== XP_020952569.1 – prolyl 3-hydroxylase 1 isoform X2 in Sus scrofa ==

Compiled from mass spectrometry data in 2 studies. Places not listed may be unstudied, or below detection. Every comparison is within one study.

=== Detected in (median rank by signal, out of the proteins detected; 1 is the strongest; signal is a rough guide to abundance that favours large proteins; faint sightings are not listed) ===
* maxillary alveolar bone — #260 of 430 (1 study)
* mandibular alveolar bone — #260 of 400 (1 study)
* muscle satellite cells — #950 of 2700 (1 study)